Title: Arabidopsis thaliana TOP2, DNA topoisomerase 2 [P30182]

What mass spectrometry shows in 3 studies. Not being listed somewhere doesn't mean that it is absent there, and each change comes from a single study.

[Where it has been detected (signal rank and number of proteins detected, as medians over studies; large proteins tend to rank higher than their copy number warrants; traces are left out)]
embryo — #970 of 1900 (1 study)
seedling — #3700 of 5800 (1 study)

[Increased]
phosphate vs phosphate-starved, in Arabidopsis thaliana suspension cell cultures: 1.9x (n=4)
phosphate vs phosphite, in Arabidopsis thaliana suspension cell cultures: 1.9x (n=4)